Title: Mus musculus Rab11b (Ras-related protein Rab-11B) [P46638] (entries 1 to 203 of 406)

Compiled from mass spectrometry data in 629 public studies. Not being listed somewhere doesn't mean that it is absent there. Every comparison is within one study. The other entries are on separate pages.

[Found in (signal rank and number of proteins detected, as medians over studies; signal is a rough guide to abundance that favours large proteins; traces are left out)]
• peritoneal macrophages  no. 84 of 6800 (1 study)
• kidney glomerulus  no. 130 of 8800 (1 study)
• tenocytes  no. 120 of 6200 (1 study)
• splenic red pulp macrophages  no. 130 of 6400 (1 study)
• microglia  no. 120 of 6000 (9 studies, middle half 58 to 140)
• midbrain  no. 130 of 5100 (1 study)
• bone marrow inflammatory monocytes  no. 140 of 6700 (1 study)
• late 1-cell embryo  no. 130 of 5200 (2 studies, 120 to 140)
• spinal cord stem cell cultures  no. 160 of 7700 (1 study)
• late 2-cell embryo  no. 140 of 5200 (2 studies, 120 to 150)
• cultured microglia  no. 170 of 7000 (1 study)
• glomerular endothelial cells  no. 130 of 4000 (1 study)
• spinal cord macrophages  no. 190 of 8400 (1 study)
• hepatoma cells  no. 200 of 8600 (1 study)
• bone marrow neutrophils  no. 140 of 4000 (3 studies, 63 to 320)
• bEnd.3 cells  no. 160 of 5600 (1 study)
• thymus  no. 200 of 7900 (2 studies, 160 to 230)
• liver sinusoidal endothelial cells  no. 200 of 6500 (1 study)
• GT1-7 cells  no. 150 of 3700 (1 study)
• liver-recruited macrophages  no. 170 of 4600 (1 study)
• stomach  no. 220 of 7700 (3 studies, 210 to 300)
• calvaria  no. 170 of 4600 (1 study)
• femur  no. 200 of 6200 (1 study)
• forearm bone  no. 210 of 6400 (1 study)
• MII oocytes  no. 160 of 3800 (4 studies, 110 to 260)
• 4-cell embryo  no. 160 of 3600 (2 studies, 150 to 170)
• blood basophils  no. 160 of 3700 (1 study)
• pancreatic cancer cells  no. 230 of 7100 (1 study)
• nucleus pulposus  no. 180 of 4300 (1 study)
• morula  no. 180 of 4300 (2 studies, 180 to 190)
• cerebellum  no. 220 of 6300 (6 studies, 110 to 1100)
• inhibitory forebrain neurons  no. 180 of 3800 (1 study)
• cortical cultures  no. 190 of 4200 (1 study)
• 8-cell embryo  no. 180 of 3900 (2 studies, 170 to 200)
• astrocytes  no. 250 of 6800 (2 studies, 230 to 260)
• testis  no. 230 of 5900 (7 studies, 94 to 590)
• pelvis  no. 230 of 6100 (1 study)
• preosteoclasts  no. 220 of 5600 (1 study)
• pancreatic islets  no. 230 of 5700 (6 studies, 130 to 2200)
• C2C12 cells  no. 260 of 7200 (1 study)
• kidney tubules  no. 240 of 6100 (2 studies, 230 to 250)
• paw skin  no. 260 of 6900 (2 studies, 250 to 280)
• spermatocytes  no. 270 of 7000 (1 study)
• podocytes  no. 190 of 3500 (1 study)
• glomerulus  no. 210 of 4100 (4 studies, 40 to 580)
• intestinal epithelial cells  no. 280 of 7300 (1 study)
• subcutaneous white adipose tissue  no. 250 of 5900 (2 studies, 250 to 260)
• spleen  no. 290 of 7000 (10 studies, middle half 210 to 360)
• MEF cells  no. 250 of 5100 (1 study)
• lung  no. 260 of 5800 (15 studies, middle half 230 to 320)
• colon (Mus musculus with Citrobacter rodentium)  no. 240 of 4700 (1 study)
• hippocampal graft (Homo sapiens with Mus musculus)  no. 310 of 7600 (1 study)
• gonadal adipose tissue  no. 290 of 6400 (1 study)
• 2-cell embryo  no. 170 of 2200 (1 study)
• round spermatids  no. 290 of 6100 (2 studies, 200 to 390)
• cortical cultures (Mus musculus with Human alphaherpesvirus 1)  no. 240 of 4100 (1 study)
• neuroblastoma tumor  no. 340 of 8200 (2 studies, 330 to 360)
• cecal submucosal edema  no. 170 of 2100 (1 study)
• brainstem  no. 280 of 5000 (2 studies, 250 to 310)
• small cell lung cancer cells  no. 300 of 5700 (1 study)
• blood myeloid cells  no. 310 of 6000 (1 study)
• lung endothelial cells  no. 120 of 900 (1 study)
• oocytes  no. 240 of 3600 (5 studies, 160 to 340)
• large intestine  no. 340 of 7300 (1 study)
• 1-cell embryo  no. 200 of 2500 (1 study)
• mesangial cells  no. 240 of 3500 (1 study)
• oocytes and preimplantation embryos  no. 210 of 2600 (1 study)
• hypothalamus  no. 320 of 6000 (5 studies, 180 to 360)
• distal colon  no. 320 of 6000 (1 study)
• gonadal white adipocytes  no. 360 of 7600 (1 study)
• embryonic cerebral cortex  no. 320 of 6200 (2 studies, 200 to 450)
• spleen B cells  no. 320 of 5900 (2 studies, 300 to 340)
• proximal colon  no. 320 of 5900 (1 study)
• skeletal muscle endothelial cells  no. 120 of 810 (1 study)
• BV-2 cells  no. 360 of 7100 (2 studies, 320 to 400)
• bone marrow-derived dendritic cells (Mus musculus with Murine coronavirus)  no. 220 of 2600 (1 study)
• neural progenitor cells  no. 280 of 4000 (2 studies, 230 to 330)
• full-grown oocytes  no. 200 of 2200 (1 study)
• intestinal crypts  no. 270 of 3800 (2 studies, 160 to 390)
• pancreatic epithelial cells  no. 330 of 5400 (1 study)
• bone marrow  no. 400 of 7600 (2 studies, 380 to 410)
• cerebral microvessels  no. 220 of 2300 (1 study)
• aorta  no. 240 of 2800 (6 studies, 220 to 480)
• adipose tissue  no. 380 of 6500 (1 study)
• subcutaneous adipose tissue  no. 380 of 6200 (2 studies, 310 to 440)
• heart endothelial cells  no. 140 of 820 (1 study)
• superior mesenteric artery  no. 240 of 2400 (1 study)
• spinal cord  no. 280 of 3400 (4 studies, 180 to 490)
• cerebral cortex  no. 360 of 5400 (10 studies, middle half 250 to 690)
• immortalized macrophages  no. 340 of 4900 (1 study)
• cornea  no. 160 of 1100 (1 study)
• leukemia stem cells  no. 380 of 6100 (2 studies, 340 to 420)
• brain endothelial cells  no. 270 of 3100 (6 studies, 85 to 1300)
• kidney  no. 360 of 5500 (22 studies, middle half 260 to 560)
• renal proximal tubule cells  no. 220 of 2000 (1 study)
• brain  no. 370 of 5600 (31 studies, middle half 240 to 510)
• bone marrow-derived macrophages  no. 390 of 6100 (9 studies, middle half 190 to 910)
• colon  no. 310 of 3900 (9 studies, middle half 240 to 420)
• skin  no. 260 of 2700 (3 studies, 230 to 320)
• hematopoietic progenitor cells  no. 410 of 6600 (1 study)
• middle cerebral artery  no. 170 of 1100 (1 study)
• C2C12 myotubes  no. 310 of 3800 (3 studies, 220 to 510)
• lens  no. 290 of 3200 (1 study)
• bone marrow-derived dendritic cells  no. 260 of 2600 (1 study)
• cortico-hippocampal neurons  no. 320 of 4000 (1 study)
• Paneth cells  no. 350 of 4600 (1 study)
• mIMCD-3 cells  no. 370 of 5100 (2 studies, 190 to 540)
• Paneth cells (Mus musculus with Salmonella enterica)  no. 350 of 4600 (1 study)
• visceral adipose tissue  no. 420 of 6300 (2 studies, 300 to 550)
• cortical thymic epithelial cells  no. 290 of 2900 (1 study)
• intestine  no. 470 of 7600 (3 studies, 200 to 650)
• CD4+ T cells  no. 420 of 6100 (5 studies, 220 to 670)
• striatum  no. 420 of 6100 (6 studies, 140 to 1100)
• dorsal root ganglion  no. 480 of 7900 (3 studies, 320 to 6800)
• epididymal white adipose tissue  no. 400 of 5300 (2 studies, 230 to 560)
• forebrain  no. 380 of 4700 (2 studies, 290 to 460)
• KP-1 cells  no. 330 of 3600 (1 study)
• sciatic nerve  no. 450 of 6400 (5 studies, 230 to 1200)
• corpus callosum  no. 400 of 5100 (2 studies, 390 to 410)
• hippocampus  no. 360 of 4200 (35 studies, middle half 260 to 470)
• AML12 cells  no. 360 of 4100 (1 study)
• back skin  no. 340 of 3600 (1 study)
• mast cells  no. 460 of 6600 (1 study)
• KPK cells  no. 340 of 3700 (1 study)
• pericytes  no. 400 of 5000 (1 study)
• sperm  no. 390 of 4600 (2 studies, 370 to 410)
• γδT17 cells  no. 450 of 6100 (1 study)
• prostate  no. 320 of 3100 (2 studies, 320 to 340)
• blastocyst  no. 420 of 5100 (2 studies, 380 to 460)
• ileum  no. 360 of 3600 (2 studies, 340 to 380)
• RAW264.7 cells  no. 430 of 5100 (2 studies, 370 to 480)
• muscle-tendon junction  no. 350 of 3400 (1 study)
• nucleus accumbens  no. 360 of 3400 (2 studies, 300 to 410)
• mixed forebrain culture  no. 350 of 3300 (1 study)
• Hoxb8-FL cells  no. 310 of 2600 (1 study)
• forepaw  no. 360 of 3500 (1 study)
• small intestine  no. 480 of 6000 (2 studies, 420 to 540)
• T cells  no. 420 of 4500 (2 studies, 290 to 540)
• thoracic aorta  no. 420 of 4400 (2 studies, 240 to 590)
• retina  no. 420 of 4500 (9 studies, middle half 320 to 500)
• forebrain excitatory neurons  no. 440 of 4700 (1 study)
• intestinal crypt (Paneth cell-enriched)  no. 200 of 1000 (1 study)
• cortical GFP-negative cells  no. 400 of 3900 (2 studies, 300 to 500)
• IMG microglial cells  no. 580 of 8100 (1 study)
• thalamus  no. 610 of 8800 (1 study)
• pancreatic cancer organoids  no. 460 of 5100 (1 study)
• brown adipose tissue  no. 450 of 4600 (9 studies, middle half 420 to 520)
• granulosa cells  no. 370 of 3200 (1 study)
• cortical neurons  no. 470 of 4900 (5 studies, 140 to 1300)
• NIH-3T3 cells  no. 480 of 5000 (6 studies, 290 to 1800)
• cardiac outflow tract  no. 540 of 6200 (1 study)
• cortex  no. 440 of 4200 (3 studies, 300 to 520)
• Y1 cells  no. 400 of 3400 (1 study)
• cytotoxic T cells  no. 550 of 6400 (4 studies, 550 to 580)
• AML cells  no. 520 of 5600 (1 study)
• pancreas  no. 490 of 4800 (4 studies, 340 to 870)
• fibroblasts  no. 620 of 7900 (1 study)
• ovary  no. 580 of 6900 (2 studies, 500 to 660)
• lens fiber cells  no. 350 of 2300 (1 study)
• LM3 cells  no. 570 of 5800 (1 study)
• embryonic fibroblasts  no. 580 of 5900 (18 studies, middle half 350 to 880)
• tear fluid  no. 280 of 1300 (2 studies, 190 to 360)
• embryonic stem cells  no. 600 of 6100 (13 studies, middle half 550 to 800)
• submandibular gland  no. 480 of 3900 (1 study)
• posterior presomitic mesoderm  no. 670 of 7400 (1 study)
• lung fibroblasts  no. 650 of 7100 (1 study)
• T-cell blasts  no. 500 of 4100 (1 study)
• activated B cells  no. 690 of 7800 (2 studies, 510 to 880)
• neural stem cells  no. 570 of 5200 (2 studies, 340 to 800)
• pulmonary artery smooth muscle cells  no. 370 of 2200 (1 study)
• CD8+ T cells  no. 660 of 6900 (9 studies, middle half 310 to 1000)
• colon epithelium (Mus musculus with Citrobacter rodentium)  no. 630 of 6300 (1 study)
• saliva  no. 420 of 2700 (1 study)
• left ventricle  no. 550 of 4700 (4 studies, 450 to 910)
• intestinal villus  no. 260 of 1000 (1 study)
• neocortex  no. 580 of 5100 (1 study)
• anterior presomitic mesoderm  no. 700 of 7500 (1 study)
• pluripotent stem cells  no. 700 of 7000 (1 study)
• spermatogonia  no. 650 of 5900 (2 studies, 300 to 1000)
• MIN6 cells  no. 770 of 8300 (1 study)
• small mesenteric artery  no. 280 of 1100 (1 study)
• right ventricle  no. 580 of 4600 (3 studies, 400 to 930)
• heart infarct border zone  no. 460 of 2900 (1 study)
• aortic arch  no. 380 of 1900 (2 studies, 360 to 400)
• somites  no. 750 of 7500 (1 study)
• Pfa1 cells  no. 550 of 4100 (1 study)
• MPC3 cells  no. 440 of 2500 (1 study)
• alveolar macrophages  no. 560 of 4000 (1 study)
• sublingual gland  no. 570 of 3900 (1 study)
• primary neurons  no. 880 of 9200 (1 study)
• MH22a cells  no. 740 of 6300 (1 study)
• periodontal ligament  no. 210 of 500 (1 study)
• Ba/F3 cells  no. 650 of 4900 (3 studies, 500 to 690)
• olfactory bulb  no. 640 of 4800 (2 studies, 270 to 1000)
• naive CD4+ T cells  no. 450 of 2300 (2 studies, 440 to 460)
• cortical astrocytes  no. 330 of 1200 (1 study)
• rectus femoris muscle  no. 500 of 2700 (1 study)
• B16 cells  no. 740 of 5600 (1 study)
• glomeruli  no. 990 of 9700 (1 study)
• intestinal smooth muscle  no. 310 of 960 (1 study)
• cultured hippocampal neurons  no. 670 of 4400 (1 study)
• heart  no. 600 of 3400 (25 studies, middle half 490 to 740)
• bone marrow myeloid cells  no. 180 of 300 (1 study)